# flpA (Fibrillarin-like rRNA/tRNA 2'-O-methyltransferase), Methanococcus maripaludis

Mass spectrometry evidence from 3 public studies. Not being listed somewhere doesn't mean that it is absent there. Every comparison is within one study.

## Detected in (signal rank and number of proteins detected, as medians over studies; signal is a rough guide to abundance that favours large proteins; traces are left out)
* cultured cells | no. 240 of 730 (3 studies, 200 to 300)
* cultured cells (Methanococcus maripaludis with Desulfovibrio vulgaris) | no. 850 of 3000 (1 study)

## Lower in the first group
* syntrophic coculture of Methanococcus maripaludis and Desulfovibrio vulgaris | HR2 coculture sample 1000 vs ancestral coculture | 4.2-fold (n=5)